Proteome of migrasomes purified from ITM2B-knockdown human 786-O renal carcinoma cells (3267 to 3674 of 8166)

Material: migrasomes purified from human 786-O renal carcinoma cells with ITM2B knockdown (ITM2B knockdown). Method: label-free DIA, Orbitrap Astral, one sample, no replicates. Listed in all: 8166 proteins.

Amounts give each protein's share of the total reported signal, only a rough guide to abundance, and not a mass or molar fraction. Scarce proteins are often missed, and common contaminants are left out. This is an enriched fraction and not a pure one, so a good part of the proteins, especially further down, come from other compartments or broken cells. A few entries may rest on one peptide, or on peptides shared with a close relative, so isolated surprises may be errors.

gene name,description,amount (ppm),known location
MBNL1,Muscleblind-like protein 1,26,nucleus and cytoplasm
UROD,Uroporphyrinogen decarboxylase,26,cytoplasm and cytosol
WDR11,WD repeat-containing protein 11,26,cytoplasm and cytoskeleton
RIDA,2-iminobutanoate/2-iminopropanoate deaminase,26,cytoplasm and nucleus
AAMP,Angio-associated migratory cell protein,26,cell membrane and cytoplasm
POLR1E,DNA-directed RNA polymerase I subunit RPA49,26,nucleus and nucleolus
LAMTOR5,Ragulator complex protein LAMTOR5,26,lysosome and cytoplasm
RRAGA,Ras-related GTP-binding protein A,26,cytoplasm and nucleus
NUP214,Nuclear pore complex protein Nup214,26,nucleus and nuclear pore complex
PKN2,Serine/threonine-protein kinase N2,26,cytoplasm and nucleus
AASDHPPT,L-aminoadipate-semialdehyde dehydrogenase-phosphopantetheinyl transferase,26,cytoplasm and cytosol
LYPLAL1,Lysophospholipase-like protein 1,26,cytoplasm and cytosol
CXCL1,Growth-regulated alpha protein,26,secreted
PPP6R1,Serine/threonine-protein phosphatase 6 regulatory subunit 1,26,cytoplasm
USP10,Ubiquitin carboxyl-terminal hydrolase 10,26,cytoplasm and nucleus
RMND1,Required for meiotic nuclear division protein 1 homolog,26,mitochondrion
PTBP2,Polypyrimidine tract-binding protein 2,26,nucleus
ARHGAP29,Rho GTPase-activating protein 29,26,
RRP7A,Ribosomal RNA-processing protein 7 homolog A,26,nucleus and nucleolus
ARMC6,Armadillo repeat-containing protein 6,26,
AKAP13,A-kinase anchor protein 13,26,cytoplasm and cytosol
NOA1,Nitric oxide-associated protein 1,26,mitochondrion
SELENOM,Selenoprotein M,26,cytoplasm and perinuclear region
AMFR,E3 ubiquitin-protein ligase AMFR,26,endoplasmic reticulum
FGD4,"FYVE, RhoGEF and PH domain-containing protein 4",26,cytoplasm and cytoskeleton
CYB5R1,NADH-cytochrome b5 reductase 1,26,membrane
PAK4,Serine/threonine-protein kinase PAK 4,26,cytoplasm
SH3PXD2B,SH3 and PX domain-containing protein 2B,26,cytoplasm and cell projection
GMDS,"GDP-mannose 4,6 dehydratase",26,
EXOSC2,Exosome complex component RRP4,26,cytoplasm and nucleus
C8orf82,UPF0598 protein C8orf82,26,
RGS20,Regulator of G-protein signaling 20,26,membrane and nucleus
BRD9,Bromodomain-containing protein 9,26,nucleus
NUDT6,Nucleoside diphosphate-linked moiety X motif 6,26,cytoplasm and nucleus
AMMECR1L,AMMECR1-like protein,26,
OBSL1,Obscurin-like protein 1,26,cytoplasm and cytoskeleton
CPT1A,"Carnitine O-palmitoyltransferase 1, liver isoform",26,mitochondrion
RPUSD4,"Pseudouridylate synthase RPUSD4, mitochondrial",26,mitochondrion and nucleus
BLTP1,Bridge-like lipid transfer protein family member 1,25,cell membrane and endoplasmic reticulum
UFSP2,Ufm1-specific protease 2,25,endoplasmic reticulum and cytoplasm
CSK,Tyrosine-protein kinase CSK,25,cytoplasm and cell membrane
MYO5B,Unconventional myosin-Vb,25,cytoplasm
NELFCD,Negative elongation factor C/D,25,nucleus
TM2D3,TM2 domain-containing protein 3,25,membrane
SMYD2,N-lysine methyltransferase SMYD2,25,cytoplasm and cytosol
DOCK5,Dedicator of cytokinesis protein 5,25,cytoplasm and cell membrane
PARS2,"Probable proline--tRNA ligase, mitochondrial",25,mitochondrion
SLC25A19,Mitochondrial thiamine pyrophosphate carrier,25,mitochondrion
GINS4,DNA replication complex GINS protein SLD5,25,nucleus and chromosome
ADISSP,Adipose-secreted signaling protein,25,secreted
TBK1,Serine/threonine-protein kinase TBK1,25,cytoplasm
LETMD1,LETM1 domain-containing protein 1,25,mitochondrion and nucleus
CCS,Copper chaperone for superoxide dismutase,25,cytoplasm
PRKRA,Interferon-inducible double-stranded RNA-dependent protein kinase activator A,25,cytoplasm and perinuclear region
SEC24D,Protein transport protein Sec24D,25,cytoplasmic vesicle and copii-coated vesicle membrane
MRPS25,Small ribosomal subunit protein mS25,25,mitochondrion
SPAG1,Sperm-associated antigen 1,25,cytoplasm and dynein axonemal particle
SNRNP40,U5 small nuclear ribonucleoprotein 40 kDa protein,25,nucleus
NT5C3A,Cytosolic 5'-nucleotidase 3A,25,cytoplasm and endoplasmic reticulum
GALNT14,Polypeptide N-acetylgalactosaminyltransferase 14,25,Golgi
TRIP6,Thyroid receptor-interacting protein 6,25,cytoplasm and cytoskeleton
RBM12,RNA-binding protein 12,25,nucleus
ARMC9,LisH domain-containing protein ARMC9,25,cytoplasm and cytoskeleton
LAMC2,Laminin subunit gamma-2,25,secreted and extracellular space
DCTN4,Dynactin subunit 4,25,cytoplasm and cytoskeleton
TAF15,TATA-binding protein-associated factor 2N,25,nucleus and cytoplasm
PI4K2A,Phosphatidylinositol 4-kinase type 2-alpha,25,Golgi and membrane raft
SYAP1,Synapse-associated protein 1,25,cytoplasm and perinuclear region
ARFGAP1,ADP-ribosylation factor GTPase-activating protein 1,25,cytoplasm and Golgi
GXYLT1,Glucoside xylosyltransferase 1,25,membrane
KIF1C,Kinesin-like protein KIF1C,25,cytoplasm and cytoskeleton
HPS3,BLOC-2 complex member HPS3,25,cytoplasm and cytosol
IRF2BP1,Interferon regulatory factor 2-binding protein 1,25,nucleus
GCAT,"2-amino-3-ketobutyrate coenzyme A ligase, mitochondrial",25,mitochondrion and nucleus
POLR2L,"DNA-directed RNA polymerases I, II, and III subunit RPABC5",25,nucleus and nucleolus
EIF2B3,Translation initiation factor eIF2B subunit gamma,25,cytoplasm and cytosol
CHERP,Calcium homeostasis endoplasmic reticulum protein,25,cytoplasm and perinuclear region
RBM39,RNA-binding protein 39,25,nucleus
UBTF,Nucleolar transcription factor 1,25,nucleus and nucleolus
ATP6V0D1,V-type proton ATPase subunit d 1,25,membrane and lysosome
PALLD,Palladin,25,cytoplasm and cytoskeleton
SLC19A1,Reduced folate transporter,25,cell membrane and apical cell membrane
PDZD8,PDZ domain-containing protein 8,25,endoplasmic reticulum
RUFY1,RUN and FYVE domain-containing protein 1,25,early endosome membrane
PCBD2,Pterin-4-alpha-carbinolamine dehydratase 2,25,
SUSD1,Sushi domain-containing protein 1,25,membrane
NRBP1,Nuclear receptor-binding protein,25,cytoplasm and cell cortex
DCAKD,Dephospho-CoA kinase domain-containing protein,25,
NEK6,Serine/threonine-protein kinase Nek6,25,cytoplasm and nucleus
BPNT1,"3'(2'),5'-bisphosphate nucleotidase 1",25,
RSL1D1,Ribosomal L1 domain-containing protein 1,25,nucleus and nucleolus
UFL1,E3 UFM1-protein ligase 1,25,endoplasmic reticulum and cytoplasm
ADCY7,Adenylate cyclase type 7,25,membrane
GSDMD,Gasdermin-D,25,cytoplasm and cytosol
SELENOF,Selenoprotein F,25,endoplasmic reticulum
SCFD2,Sec1 family domain-containing protein 2,25,
NEK7,Serine/threonine-protein kinase Nek7,25,nucleus and cytoplasm
GLIPR1,Glioma pathogenesis-related protein 1,25,membrane
RPAP3,RNA polymerase II-associated protein 3,25,
TRIM47,E3 ubiquitin-protein ligase TRIM47,25,cytoplasm and nucleus
GMPR2,GMP reductase 2,25,
NDUFA2,NADH dehydrogenase [ubiquinone] 1 alpha subcomplex subunit 2,25,mitochondrion
SF1,Splicing factor 1,25,nucleus
GGT7,Glutathione hydrolase 7,25,membrane
B3GALNT2,"UDP-GalNAc:beta-1,3-N-acetylgalactosaminyltransferase 2",25,Golgi and endoplasmic reticulum
NEFL,Neurofilament light polypeptide,25,cell projection and axon
PURB,Transcriptional regulator protein Pur-beta,25,nucleus
MROH1,Maestro heat-like repeat-containing protein family member 1,25,lysosome
ZNRD2,Protein ZNRD2,25,cytoplasm
METAP1D,"Methionine aminopeptidase 1D, mitochondrial",25,mitochondrion
PTRH2,"Peptidyl-tRNA hydrolase 2, mitochondrial",25,mitochondrion
NUP133,Nuclear pore complex protein Nup133,25,nucleus and nuclear pore complex
ITGA4,Integrin alpha-4,25,membrane
UBR5,E3 ubiquitin-protein ligase UBR5,25,nucleus and cytoplasm
CHD4,Chromodomain-helicase-DNA-binding protein 4,25,nucleus and cytoplasm
CDC42SE1,CDC42 small effector protein 1,25,cytoplasm and cytoskeleton
ARK2N,Protein ARK2N,25,nucleus
MTERF3,"Transcription termination factor 3, mitochondrial",25,mitochondrion
COA4,"Cytochrome c oxidase assembly factor 4 homolog, mitochondrial",25,mitochondrion
SNX5,Sorting nexin-5,24,endosome and early endosome
WASL,Actin nucleation-promoting factor WASL,24,cytoplasm and cytoskeleton
GOLM2,Protein GOLM2,24,membrane
ITCH,E3 ubiquitin-protein ligase Itchy homolog,24,cell membrane and cytoplasm
PEX16,Peroxisomal membrane protein PEX16,24,peroxisome
OTULIN,Ubiquitin thioesterase otulin,24,cytoplasm
TBC1D24,TBC1 domain family member 24,24,cell membrane and cytoplasm
SNTB2,Beta-2-syntrophin,24,membrane and cytoplasmic vesicle
EXOG,"Nuclease EXOG, mitochondrial",24,mitochondrion
VIPAS39,Spermatogenesis-defective protein 39 homolog,24,cytoplasm and cytoplasmic vesicle
PIP4K2C,Phosphatidylinositol 5-phosphate 4-kinase type-2 gamma,24,endoplasmic reticulum and cytoplasm
UFM1,Ubiquitin-fold modifier 1,24,nucleus and cytoplasm
NUP43,Nucleoporin Nup43,24,chromosome and centromere
OPTN,Optineurin,24,cytoplasm and perinuclear region
SYNE2,Nesprin-2,24,nucleus and sarcoplasmic reticulum membrane
CYBA,Cytochrome b-245 light chain,24,cell membrane
TBC1D10A,TBC1 domain family member 10A,24,cell projection and microvillus
SLC7A11,Cystine/glutamate transporter,24,cell membrane and cell projection
DPP7,Dipeptidyl peptidase 2,24,lysosome and cytoplasmic vesicle
RAB24,Ras-related protein Rab-24,24,cytoplasm and cytosol
SUCO,SUN domain-containing ossification factor,24,rough endoplasmic reticulum membrane
NEK9,Serine/threonine-protein kinase Nek9,24,cytoplasm and nucleus
MFSD6,Major facilitator superfamily domain-containing protein 6,24,membrane
VPS33B,Vacuolar protein sorting-associated protein 33B,24,late endosome membrane and lysosome
RCC1,Regulator of chromosome condensation,24,nucleus and chromosome
GPN2,GPN-loop GTPase 2,24,
ELP5,Elongator complex protein 5,24,nucleus and cytoplasm
SEPHS1,"Selenide, water dikinase 1",24,cell membrane and nucleus
RASA3,Ras GTPase-activating protein 3,24,cell membrane
UACA,Uveal autoantigen with coiled-coil domains and ankyrin repeats,24,nucleus and cytoplasm
CDC27,Cell division cycle protein 27 homolog,24,nucleus and cytoplasm
BTBD6,BTB/POZ domain-containing protein 6,24,cytoplasm
AMIGO2,Amphoterin-induced protein 2,24,cell membrane and nucleus
CHMP1A,Charged multivesicular body protein 1a,24,cytoplasm and endosome membrane
MTA2,Metastasis-associated protein MTA2,24,nucleus
EPS8,Epidermal growth factor receptor kinase substrate 8,24,cytoplasm and cell cortex
FOLR1,Folate receptor alpha,24,cell membrane and apical cell membrane
CNRIP1,CB1 cannabinoid receptor-interacting protein 1,24,
SLC37A4,Glucose-6-phosphate exchanger SLC37A4,24,endoplasmic reticulum
NFKB2,Nuclear factor NF-kappa-B p100 subunit,24,nucleus and cytoplasm
PLS1,Plastin-1,24,cytoplasm and cell projection
IL6ST,Interleukin-6 receptor subunit beta,24,cell membrane and secreted
PLBD2,Putative phospholipase B-like 2,24,lysosome
TMEM63B,Mechanosensitive cation channel TMEM63B,24,cell membrane and endoplasmic reticulum
SCYL1,N-terminal kinase-like protein,24,cytoplasm and cytoskeleton
CELSR1,Cadherin EGF LAG seven-pass G-type receptor 1,24,cell membrane
KLHL22,Kelch-like protein 22,24,cytoplasm and cytosol
SERPINB9,Serpin B9,24,cytoplasm
LRRN4,Leucine-rich repeat neuronal protein 4,24,membrane
MTOR,Serine/threonine-protein kinase mTOR,24,lysosome and endoplasmic reticulum
FAM241A,Uncharacterized protein FAM241A,24,membrane
ATP6V1C1,V-type proton ATPase subunit C 1,24,cytoplasmic vesicle and secretory vesicle
CLN3,Battenin,24,lysosome and late endosome
PDS5B,Sister chromatid cohesion protein PDS5 homolog B,24,nucleus
NDUFA13,NADH dehydrogenase [ubiquinone] 1 alpha subcomplex subunit 13,24,mitochondrion and nucleus
SPECC1L,Cytospin-A,24,cytoplasm and cytoskeleton
DPAGT1,UDP-N-acetylglucosamine--dolichyl-phosphate N-acetylglucosaminephosphotransferase,24,endoplasmic reticulum
MRPL57,Large ribosomal subunit protein mL63,24,mitochondrion
PHKG2,"Phosphorylase b kinase gamma catalytic chain, liver/testis isoform",24,
POLDIP3,Polymerase delta-interacting protein 3,24,nucleus and cytoplasm
PAM16,Mitochondrial import inner membrane translocase subunit TIM16,24,mitochondrion
TMEM161A,Transmembrane protein 161A,24,membrane
JMJD6,Bifunctional arginine demethylase and lysyl-hydroxylase JMJD6,24,nucleus and nucleoplasm
PRPF31,U4/U6 small nuclear ribonucleoprotein Prp31,24,nucleus and cajal body
U2SURP,U2 snRNP-associated SURP motif-containing protein,24,nucleus
TNKS1BP1,182 kDa tankyrase-1-binding protein,24,nucleus and cytoplasm
PORCN,Protein-serine O-palmitoleoyltransferase porcupine,24,endoplasmic reticulum
MGAT1,"Alpha-1,3-mannosyl-glycoprotein 2-beta-N-acetylglucosaminyltransferase",24,Golgi and cytoplasm
CMC1,COX assembly mitochondrial protein homolog,24,mitochondrion
BCL10,B-cell lymphoma/leukemia 10,24,cytoplasm and perinuclear region
DNAJB4,DnaJ homolog subfamily B member 4,23,cytoplasm and cell membrane
ABCA1,Phospholipid-transporting ATPase ABCA1,23,cell membrane and endosome
YIPF3,Protein YIPF3,23,cell membrane and cytoplasm
CTNNBL1,Beta-catenin-like protein 1,23,nucleus and cytoplasm
MINDY2,Ubiquitin carboxyl-terminal hydrolase MINDY-2,23,
BTN2A1,Butyrophilin subfamily 2 member A1,23,membrane
XPR1,Solute carrier family 53 member 1,23,cell membrane
TMEM201,Transmembrane protein 201,23,nucleus and cytoplasm
CD109,CD109 antigen,23,cell membrane
VPS39,Vam6/Vps39-like protein,23,cytoplasm and lysosome
CWF19L1,CWF19-like protein 1,23,
WASF2,Actin-binding protein WASF2,23,cytoplasm and cytoskeleton
RBM25,RNA-binding protein 25,23,nucleus and cytoplasm
ITPA,Inosine triphosphate pyrophosphatase,23,cytoplasm
HGS,Hepatocyte growth factor-regulated tyrosine kinase substrate,23,cytoplasm and early endosome membrane
RETREG2,Reticulophagy regulator 2,23,endoplasmic reticulum
TMEM101,Transmembrane protein 101,23,membrane
FTO,Alpha-ketoglutarate-dependent dioxygenase FTO,23,nucleus and cytoplasm
IKBKB,Inhibitor of nuclear factor kappa-B kinase subunit beta,23,cytoplasm and nucleus
EXOSC7,Exosome complex component RRP42,23,nucleus and nucleolus
ACY1,Aminoacylase-1,23,cytoplasm
MSMO1,Methylsterol monooxygenase 1,23,endoplasmic reticulum
MACROD1,ADP-ribose glycohydrolase MACROD1,23,nucleus
UCHL3,Ubiquitin carboxyl-terminal hydrolase isozyme L3,23,cytoplasm
CMTR1,Cap-specific mRNA (nucleoside-2'-O-)-methyltransferase 1,23,nucleus
ZDHHC5,Palmitoyltransferase ZDHHC5,23,cell membrane and synapse
TRADD,Tumor necrosis factor receptor type 1-associated DEATH domain protein,23,nucleus and cytoplasm
TMEM120A,Transmembrane protein 120A,23,cell membrane and nucleus
PIK3R4,Phosphoinositide 3-kinase regulatory subunit 4,23,late endosome and cytoplasmic vesicle
MARK3,MAP/microtubule affinity-regulating kinase 3,23,cell membrane and cell projection
TRIP4,Activating signal cointegrator 1,23,nucleus and cytoplasm
QRICH1,Transcriptional regulator QRICH1,23,nucleus and cytoplasm
ATRAID,All-trans retinoic acid-induced differentiation factor,23,nucleus and cell membrane
AKR1E2,"1,5-anhydro-D-fructose reductase",23,cytoplasm
MSTO1,Protein misato homolog 1,23,mitochondrion and cytoplasm
GYPC,Glycophorin-C,23,cell membrane
PISD,"Phosphatidylserine decarboxylase proenzyme, mitochondrial",23,mitochondrion and cytoplasm
TAOK3,Serine/threonine-protein kinase TAO3,23,cytoplasm and cell membrane
VPS53,Vacuolar protein sorting-associated protein 53 homolog,23,Golgi and endosome membrane
DNASE2,Deoxyribonuclease-2-alpha,23,lysosome
HSP90AA5P,Putative heat shock protein HSP 90-alpha A5,23,cytoplasm
NF1,Neurofibromin,23,nucleus and nucleolus
TCAF1,TRPM8 channel-associated factor 1,23,cell membrane
UBQLN4,Ubiquilin-4,23,nucleus and cytoplasm
NMNAT1,Nicotinamide/nicotinic acid mononucleotide adenylyltransferase 1,23,nucleus
AGTRAP,Type-1 angiotensin II receptor-associated protein,23,endoplasmic reticulum and Golgi
MEX3D,RNA-binding protein MEX3D,23,cytoplasm and nucleus
SP100,Nuclear autoantigen Sp-100,23,nucleus and pml body
CARD10,Caspase recruitment domain-containing protein 10,23,cytoplasm
APOD,Apolipoprotein D,23,secreted
FAM210A,Protein FAM210A,23,membrane and mitochondrion
TRIM16,Tripartite motif-containing protein 16,23,cytoplasm
MRM1,"rRNA methyltransferase 1, mitochondrial",23,mitochondrion
PSME4,Proteasome activator complex subunit 4,23,cytoplasm and cytosol
SUGP2,SURP and G-patch domain-containing protein 2,23,nucleus
HIP1R,Huntingtin-interacting protein 1-related protein,23,cytoplasm and perinuclear region
STAT6,Signal transducer and activator of transcription 6,23,cytoplasm and nucleus
EIF2B2,Translation initiation factor eIF2B subunit beta,23,cytoplasm and cytosol
CASP10,Caspase-10,23,
SCD,Stearoyl-CoA desaturase,23,endoplasmic reticulum
PRKAB1,5'-AMP-activated protein kinase subunit beta-1,23,
PRKAR2A,cAMP-dependent protein kinase type II-alpha regulatory subunit,23,cytoplasm and cell membrane
IGF2BP2,Insulin-like growth factor 2 mRNA-binding protein 2,23,nucleus and cytoplasm
EDEM2,ER degradation-enhancing alpha-mannosidase-like protein 2,23,endoplasmic reticulum
NAA25,"N-alpha-acetyltransferase 25, NatB auxiliary subunit",23,cytoplasm
SERINC5,Serine incorporator 5,23,cell membrane and cytoplasm
LGALS3,Galectin-3,23,cytoplasm and nucleus
TGFBR2,TGF-beta receptor type-2,23,cell membrane and membrane raft
YIF1A,Protein YIF1A,23,endoplasmic reticulum and Golgi
MOB4,MOB-like protein phocein,23,cytoplasm and perinuclear region
UBAP2L,Ubiquitin-associated protein 2-like,23,nucleus and chromosome
ABHD16A,Phosphatidylserine lipase ABHD16A,23,membrane
VPS18,Vacuolar protein sorting-associated protein 18 homolog,23,late endosome membrane and lysosome
PCYT2,Ethanolamine-phosphate cytidylyltransferase,23,
FBXO17,F-box only protein 17,23,
AKT1,RAC-alpha serine/threonine-protein kinase,23,cytoplasm and nucleus
VAV2,Guanine nucleotide exchange factor VAV2,23,
KAT2A,Histone acetyltransferase KAT2A,23,nucleus and chromosome
THNSL1,Threonine synthase-like 1,23,
QPCTL,Glutaminyl-peptide cyclotransferase-like protein,23,Golgi
GATC,"Glutamyl-tRNA(Gln) amidotransferase subunit C, mitochondrial",23,mitochondrion
GCC1,GRIP and coiled-coil domain-containing protein 1,23,cytoplasm and Golgi
QTRT1,Queuine tRNA-ribosyltransferase catalytic subunit 1,23,cytoplasm and mitochondrion
DNAJC16,DnaJ homolog subfamily C member 16,23,endoplasmic reticulum
HNRNPH2,Heterogeneous nuclear ribonucleoprotein H2,23,nucleus and nucleoplasm
ENSA,Alpha-endosulfine,23,cytoplasm
PXMP2,Peroxisomal membrane protein 2,23,peroxisome
FASTKD1,"FAST kinase domain-containing protein 1, mitochondrial",23,mitochondrion
PTPRK,Receptor-type tyrosine-protein phosphatase kappa,22,cell junction and adherens junction
QRSL1,"Glutamyl-tRNA(Gln) amidotransferase subunit A, mitochondrial",22,mitochondrion
MAGOHB,Protein mago nashi homolog 2,22,nucleus
CRELD2,Protein disulfide isomerase CRELD2,22,endoplasmic reticulum
FUBP3,Far upstream element-binding protein 3,22,nucleus
VPS13A,Intermembrane lipid transfer protein VPS13A,22,mitochondrion and endoplasmic reticulum
NDC1,Nucleoporin NDC1,22,nucleus and nuclear pore complex
DYNC2I1,Cytoplasmic dynein 2 intermediate chain 1,22,cell projection and cilium
USP47,Ubiquitin carboxyl-terminal hydrolase 47,22,cytoplasm
ATG7,Ubiquitin-like modifier-activating enzyme ATG7,22,cytoplasm and preautophagosomal structure
NUBP1,Cytosolic Fe-S cluster assembly factor NUBP1,22,cytoplasm and nucleus
AUP1,Lipid droplet-regulating VLDL assembly factor AUP1,22,endoplasmic reticulum and lipid droplet
TBC1D13,TBC1 domain family member 13,22,membrane and cytoplasm
CDS2,Phosphatidate cytidylyltransferase 2,22,endoplasmic reticulum
PPP4R1,Serine/threonine-protein phosphatase 4 regulatory subunit 1,22,
GPX3,Glutathione peroxidase 3,22,secreted
TMEM106B,Transmembrane protein 106B,22,late endosome membrane and lysosome
UBL5,Ubiquitin-like protein 5,22,cytoplasm and nucleus
OSBPL8,Oxysterol-binding protein-related protein 8,22,endoplasmic reticulum and nucleus
NOP14,Nucleolar protein 14,22,nucleus and nucleolus
NUBP2,Cytosolic Fe-S cluster assembly factor NUBP2,22,nucleus and cytoplasm
MTIF2,"Translation initiation factor IF-2, mitochondrial",22,mitochondrion
SLC38A10,Solute carrier family 38 member 10,22,membrane
PDK2,"[Pyruvate dehydrogenase (acetyl-transferring)] kinase isozyme 2, mitochondrial",22,mitochondrion
CAMK1,Calcium/calmodulin-dependent protein kinase type 1,22,cytoplasm and nucleus
SF3B4,Splicing factor 3B subunit 4,22,nucleus
LMCD1,LIM and cysteine-rich domains protein 1,22,cytoplasm and nucleus
ATPAF2,ATP synthase mitochondrial F1 complex assembly factor 2,22,mitochondrion
RAB3GAP1,Rab3 GTPase-activating protein catalytic subunit,22,cytoplasm and endoplasmic reticulum
ASS1,Argininosuccinate synthase,22,cytoplasm and cytosol
COG4,Conserved oligomeric Golgi complex subunit 4,22,cytoplasm and cytosol
PTGR3,Prostaglandin reductase 3,22,peroxisome
GAPVD1,GTPase-activating protein and VPS9 domain-containing protein 1,22,membrane and endosome
MELK,Maternal embryonic leucine zipper kinase,22,cell membrane
DNMBP,Dynamin-binding protein,22,cytoplasm and Golgi
SKIC3,Superkiller complex protein 3,22,cytoplasm and nucleus
FLAD1,FAD synthase,22,mitochondrion and cytoplasm
PTPMT1,Phosphatidylglycerophosphatase and protein-tyrosine phosphatase 1,22,mitochondrion
GTF2A1,Transcription initiation factor IIA subunit 1,22,nucleus
PPP1R13L,RelA-associated inhibitor,22,cytoplasm and nucleus
ARHGAP18,Rho GTPase-activating protein 18,22,cytoplasm
HECTD1,E3 ubiquitin-protein ligase HECTD1,22,
PPP1R12C,Protein phosphatase 1 regulatory subunit 12C,22,cytoplasm and cytoskeleton
GRIPAP1,GRIP1-associated protein 1,22,early endosome membrane and recycling endosome membrane
SNTB1,Beta-1-syntrophin,22,cell membrane and sarcolemma
DIP2B,Disco-interacting protein 2 homolog B,22,cell projection and dendrite
PNPLA6,Patatin-like phospholipase domain-containing protein 6,22,endoplasmic reticulum
UBASH3A,Ubiquitin-associated and SH3 domain-containing protein A,22,cytoplasm and nucleus
DCUN1D5,DCN1-like protein 5,22,nucleus and cytoplasm
MEGF8,Multiple epidermal growth factor-like domains protein 8,22,membrane
MOCS3,Adenylyltransferase and sulfurtransferase MOCS3,22,cytoplasm and cytosol
TEFM,"Transcription elongation factor, mitochondrial",22,mitochondrion
NXF1,Nuclear RNA export factor 1,22,nucleus and nucleoplasm
SLCO4A1,Solute carrier organic anion transporter family member 4A1,22,cell membrane
CELF1,CUGBP Elav-like family member 1,22,nucleus and cytoplasm
FAU,Ubiquitin-like FUBI-ribosomal protein eS30 fusion protein,22,cytoplasm and nucleus
GMPPB,Mannose-1-phosphate guanylyltransferase catalytic subunit beta,22,cytoplasm
SDC1,Syndecan-1,22,membrane and secreted
ACOT8,Acyl-coenzyme A thioesterase 8,22,peroxisome
BAZ1B,Tyrosine-protein kinase BAZ1B,22,nucleus
RTN4IP1,"NAD(P)H oxidoreductase RTN4IP1, mitochondrial",22,mitochondrion
RHBDF2,Inactive rhomboid protein 2,22,endoplasmic reticulum and cell membrane
UPF2,Regulator of nonsense transcripts 2,22,cytoplasm and perinuclear region
STARD7,"StAR-related lipid transfer protein 7, mitochondrial",22,mitochondrion
NAGA,Alpha-N-acetylgalactosaminidase,22,lysosome
KANK2,KN motif and ankyrin repeat domain-containing protein 2,22,cytoplasm and mitochondrion
RBM28,RNA-binding protein 28,22,nucleus and nucleolus
MRPL40,Large ribosomal subunit protein mL40,22,mitochondrion
SRGAP1,SLIT-ROBO Rho GTPase-activating protein 1,22,
EXOC1,Exocyst complex component 1,22,midbody and midbody ring
CCZ1B/CCZ1,Vacuolar fusion protein CCZ1 homolog B,22,lysosome
YAP1,Transcriptional coactivator YAP1,22,cytoplasm and nucleus
WDR44,WD repeat-containing protein 44,22,cytoplasm and cytosol
UCK2,Uridine-cytidine kinase 2,22,
TAB1,TGF-beta-activated kinase 1 and MAP3K7-binding protein 1,21,cytoplasm and cytosol
PARD3,Partitioning defective 3 homolog,21,cytoplasm and endomembrane system
TMEM14B,Transmembrane protein 14B,21,membrane
EMC10,ER membrane protein complex subunit 10,21,endoplasmic reticulum and secreted
MXRA7,Matrix-remodeling-associated protein 7,21,membrane
HYCC1,Hyccin,21,cytoplasm and cytosol
RRS1,Ribosome biogenesis regulatory protein homolog,21,nucleus and nucleolus
WNK1,Serine/threonine-protein kinase WNK1,21,cytoplasm and nucleus
CDH13,Cadherin-13,21,cell membrane and cytoplasm
PTCD2,"Pentatricopeptide repeat-containing protein 2, mitochondrial",21,mitochondrion
PLSCR3,Phospholipid scramblase 3,21,mitochondrion and nucleus
EHHADH,Peroxisomal bifunctional enzyme,21,peroxisome
DAPK3,Death-associated protein kinase 3,21,nucleus and pml body
POGLUT2,Protein O-glucosyltransferase 2,21,endoplasmic reticulum
NDRG3,Protein NDRG3,21,
NOC2L,Nucleolar complex protein 2 homolog,21,nucleus and nucleoplasm
FAM114A1,Protein NOXP20,21,cytoplasm
FOCAD,Focadhesin,21,cell junction and focal adhesion
ANKLE2,Ankyrin repeat and LEM domain-containing protein 2,21,endoplasmic reticulum
ATP11C,Phospholipid-transporting ATPase IG,21,cell membrane and endoplasmic reticulum
GNB1L,Guanine nucleotide-binding protein subunit beta-like protein 1,21,cytoplasm and nucleus
CMBL,Carboxymethylenebutenolidase homolog,21,cytoplasm and cytosol
TGOLN2,Trans-Golgi network integral membrane protein 2,21,cell membrane and Golgi
IPO8,Importin-8,21,cytoplasm and nucleus
RHOF,Rho-related GTP-binding protein RhoF,21,cell membrane and cytoplasm
RAB5A,Ras-related protein Rab-5A,21,cell membrane and early endosome membrane
STX12,Syntaxin-12,21,endosome membrane and Golgi
RABGAP1,Rab GTPase-activating protein 1,21,cytoplasm and cytosol
KRR1,KRR1 small subunit processome component homolog,21,nucleus and nucleolus
ZDHHC13,Palmitoyltransferase ZDHHC13,21,Golgi and cytoplasmic vesicle membrane
ATG5,Autophagy protein 5,21,cytoplasm and preautophagosomal structure membrane
BUB1,Mitotic checkpoint serine/threonine-protein kinase BUB1,21,nucleus and chromosome
NCBP3,Nuclear cap-binding protein subunit 3,21,nucleus and cytoplasm
ARFIP1,Arfaptin-1,21,Golgi
ELOVL7,Very long chain fatty acid elongase 7,21,endoplasmic reticulum
THRAP3,Thyroid hormone receptor-associated protein 3,21,nucleus and nucleoplasm
MEA1,Male-enhanced antigen 1,21,
GTF3C5,General transcription factor 3C polypeptide 5,21,nucleus
ACTR6,Actin-related protein 6,21,cytoplasm and cytoskeleton
PHAX,Phosphorylated adapter RNA export protein,21,nucleus and nucleoplasm
RARS2,"Probable arginine--tRNA ligase, mitochondrial",21,mitochondrion
MRM2,"rRNA methyltransferase 2, mitochondrial",21,mitochondrion
DDX18,ATP-dependent RNA helicase DDX18,21,nucleus and nucleolus
PPCDC,Phosphopantothenoylcysteine decarboxylase,21,
RHBDD2,Rhomboid domain-containing protein 2,21,Golgi
TOP2B,DNA topoisomerase 2-beta,21,nucleus and nucleolus
FARS2,"Phenylalanine--tRNA ligase, mitochondrial",21,mitochondrion
PTK7,Inactive tyrosine-protein kinase 7,21,membrane and cell junction
UGT1A8,UDP-glucuronosyltransferase 1A8,21,endoplasmic reticulum
BTN3A1,Butyrophilin subfamily 3 member A1,21,cell membrane
TNFAIP3,Tumor necrosis factor alpha-induced protein 3,21,cytoplasm and nucleus
PODXL,Podocalyxin,21,apical cell membrane and cell projection
CTSL,Procathepsin L,21,lysosome and apical cell membrane
RABGAP1L,Rab GTPase-activating protein 1-like,21,cytoplasmic vesicle and early endosome
LSM6,U6 snRNA-associated Sm-like protein LSm6,21,cytoplasm and nucleus
CEP43,Centrosomal protein 43,21,cytoplasm and cytoskeleton
XRN1,5'-3' exoribonuclease 1,21,cytoplasm